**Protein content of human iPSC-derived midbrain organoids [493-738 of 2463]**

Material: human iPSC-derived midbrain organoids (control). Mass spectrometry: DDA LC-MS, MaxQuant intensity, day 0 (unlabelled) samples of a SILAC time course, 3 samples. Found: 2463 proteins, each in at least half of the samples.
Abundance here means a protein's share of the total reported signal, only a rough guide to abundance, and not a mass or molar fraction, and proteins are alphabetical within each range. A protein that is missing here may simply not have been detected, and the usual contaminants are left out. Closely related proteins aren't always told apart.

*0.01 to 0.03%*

| Gene | Accession |
| --- | --- |
| ABAT | P80404 |
| ACAT1 | P24752 |
| ACOX1 | Q15067 |
| ACTR2 | P61160 |
| AFDN | P55196 |
| AHSA1 | O95433 |
| AIFM1 | O95831 |
| AK1 | P00568 |
| AKAP12 | Q02952 |
| ANP32A | P39687 |
| AP1M1 | Q9BXS5 |
| AP2A1 | O95782 |
| APEH | P13798 |
| APMAP | Q9HDC9 |
| ARL3 | P36405 |
| ASAH1 | Q13510 |
| ATIC | P31939 |
| ATL1 | Q8WXF7 |
| ATP2B1 | P20020 |
| ATP5PO | P48047 |
| ATP6V0D1 | P61421 |
| BLMH | Q13867 |
| BSG | P35613 |
| BTF3L4 | Q96K17 |
| BUB3 | O43684 |
| CALU | O43852 |
| CAPRIN1 | Q14444 |
| CARS1 | P49589 |
| CBX5 | P45973 |
| CDC37 | Q16543 |
| CLTA | P09496 |
| CNP | P09543 |
| COPA | P53621 |
| COPB1 | P53618 |
| COPS2 | P61201 |
| COPS7A | Q9UBW8 |
| CORO7 | P57737 |
| COTL1 | Q14019 |
| CPE | P16870 |
| CSTB | P04080 |
| CTBP1 | Q13363 |
| CTNND1 | O60716 |
| CTSD | P07339 |
| CUL3 | Q13618 |
| CYB5B | O43169 |
| CYCS | P99999 |
| CYRIB | Q9NUQ9 |
| DBNL | Q9UJU6 |
| DHX15 | O43143 |
| DHX36 | Q9H2U1 |
| DNAJA1 | P31689 |
| DNAJA2 | O60884 |
| DNAJB11 | Q9UBS4 |
| DNAJC5 | Q9H3Z4 |
| DNM3 | Q9UQ16 |
| DYNLRB1/DYNLRB2 | Q9NP97 |
| ECH1 | Q13011 |
| ECHS1 | P30084 |
| EEF1B2 | P24534 |
| EIF2S1 | P05198 |
| EIF2S3/EIF2S3B | P41091 |
| EIF3A | Q14152 |
| EIF3C/EIF3CL | Q99613 |
| EIF3L | Q9Y262 |
| EIF4G1 | Q04637 |
| EIF4H | Q15056 |
| EIF5A | P63241 |
| ELAVL4 | P26378 |
| EML1 | O00423 |
| ENAH | Q8N8S7 |
| EPHB2 | P29323 |
| EPRS1 | P07814 |
| ERLIN2 | O94905 |
| ERP29 | P30040 |
| ETFA | P13804 |
| FLNC | Q14315 |
| GAPVD1 | Q14C86 |
| GDAP1L1 | Q96MZ0 |
| GIPC1 | O14908 |
| GLO1 | Q04760 |
| GNAI3 | P08754 |
| GNB2 | P62879 |
| GNG2 | P59768 |
| GNS | P15586 |
| GRHPR | Q9UBQ7 |
| GRK2 | P25098 |
| GSK3B | P49841 |
| GTF2I | P78347 |
| H3C15/H3-4/H3-3A/… | Q71DI3 |
| HACD3 | Q9P035 |
| HARS1 | P12081 |
| HCFC1 | P51610 |
| HDAC2/HDAC1 | Q92769 |
| HINT1 | P49773 |
| HMGB2 | P26583 |
| HSD17B10 | Q99714 |
| HSDL1 | Q3SXM5 |
| HSPA12A | O43301 |
| HSPA4L | O95757 |
| HUWE1 | Q7Z6Z7 |
| IGF2BP2 | Q9Y6M1 |
| IPO9 | Q96P70 |
| KARS1 | Q15046 |
| KBTBD11 | O94819 |
| KIF21A | Q7Z4S6 |
| KIF21B | O75037 |
| KPNA3 | O00505 |
| LAMP1 | P11279 |
| LASP1 | Q14847 |
| LONP1 | P36776 |
| LSAMP | Q13449 |
| MACROH2A1 | O75367 |
| MACROH2A2 | Q9P0M6 |
| MAPK1 | P28482 |
| MAPRE3 | Q9UPY8 |
| MARS1 | P56192 |
| ME2 | P23368 |
| MIF | P14174 |
| MTHFD1 | P11586 |
| MVD | P53602 |
| MYEF2 | Q9P2K5 |
| MYG1 | Q9HB07 |
| MYH9 | P35579 |
| MYO18A | Q92614 |
| NAE1 | Q13564 |
| NAGK | Q9UJ70 |
| NAPB | Q9H115 |
| NBEA | Q8NFP9 |
| NDUFS1 | P28331 |
| NEO1 | Q92859 |
| NFASC | O94856 |
| NLN | Q9BYT8 |
| NUCB1 | Q02818 |
| NUDT21 | O43809 |
| NUDT4B/NUDT4 | A0A024RBG1 |
| OPA1 | O60313 |
| OXCT1 | P55809 |
| PAFAH1B2 | P68402 |
| PAK1 | Q13153 |
| PCCB | P05166 |
| PCMT1 | P22061 |
| PGLS | O95336 |
| PLEC | Q15149 |
| POR | P16435 |
| PPIB | P23284 |
| PPP1R10 | Q96QC0 |
| PPP2CA/PPP2CB | P67775 |
| PPP2R2A | P63151 |
| PRDX3 | P30048 |
| PREP | P48147 |
| PRKAR1A | P10644 |
| PRMT5 | O14744 |
| PRR36 | Q9H6K5 |
| PSAT1 | Q9Y617 |
| PSMA2 | P25787 |
| PSMA4 | P25789 |
| PSMB1 | P20618 |
| PSMB3 | P49720 |
| PSMB5 | P28074 |
| PSMB6 | P28072 |
| PSMC6 | P62333 |
| PSMD12 | O00232 |
| PSMD14 | O00487 |
| PSMD8 | P48556 |
| PTBP1 | P26599 |
| PTMA | P06454 |
| PTPA | Q15257 |
| PTPRS | Q13332 |
| RAB1A | P62820 |
| RAB3A | P20336 |
| RAB5B | P61020 |
| RABGAP1 | Q9Y3P9 |
| RAC1/RAC2 | P63000 |
| RALY | Q9UKM9 |
| RANBP1 | P43487 |
| RARS1 | P54136 |
| RBM14 | Q96PK6 |
| RDX | P35241 |
| RHOA/RHOC | P61586 |
| RO60 | P10155 |
| ROBO2 | Q9HCK4 |
| RPRD1B | Q9NQG5 |
| RPS7 | P62081 |
| RSF1 | Q96T23 |
| RTRAF | Q9Y224 |
| SARNP | P82979 |
| SCARB2 | Q14108 |
| SDHA | P31040 |
| SEC23A | Q15436 |
| SEC24C | P53992 |
| SEC31A | O94979 |
| SF3A3 | Q12874 |
| SF3B2 | Q13435 |
| SFXN3 | Q9BWM7 |
| SGTA | O43765 |
| SHMT2 | P34897 |
| SIRT2 | Q8IXJ6 |
| SLC25A11 | Q02978 |
| SLC25A3 | Q00325 |
| SLC7A5 | Q01650 |
| SMARCC2 | Q8TAQ2 |
| SMC3 | Q9UQE7 |
| SND1 | Q7KZF4 |
| SNRPA | P09012 |
| SNX2 | O60749 |
| SOD2 | P04179 |
| SRC | P12931 |
| SRR | Q9GZT4 |
| SRSF2/SRSF8 | Q01130 |
| SRSF6 | Q13247 |
| SSRP1 | Q08945 |
| STX1B | P61266 |
| SUB1 | P53999 |
| SUCLA2 | Q9P2R7 |
| SUGT1 | Q9Y2Z0 |
| SUMO2/SUMO4/SUMO3 | P61956 |
| SV2A | Q7L0J3 |
| TAGLN3 | Q9UI15 |
| TARS1 | P26639 |
| TBCA | O75347 |
| TBCD | Q9BTW9 |
| TERF2IP | Q9NYB0 |
| TFG | Q92734 |
| THRAP3 | Q9Y2W1 |
| TNPO1 | Q92973 |
| TOMM70 | O94826 |
| TOP2B | Q02880 |
| TRAP1 | Q12931 |
| TSN | Q15631 |
| TUBAL3 | A6NHL2 |
| TXNL1 | O43396 |
| UBAP2L | Q14157 |
| UBQLN1 | Q9UMX0 |
| UGDH | O60701 |
| UQCRC1 | P31930 |
| USO1 | O60763 |
| USP7 | Q93009 |
| VAPA | Q9P0L0 |
| VARS1 | P26640 |
| VCAN | P13611 |
| VDAC3 | Q9Y277 |
| VPS26B | Q4G0F5 |
| WARS1 | P23381 |
| WDR47 | O94967 |
| XPNPEP1 | Q9NQW7 |
| XPO1 | O14980 |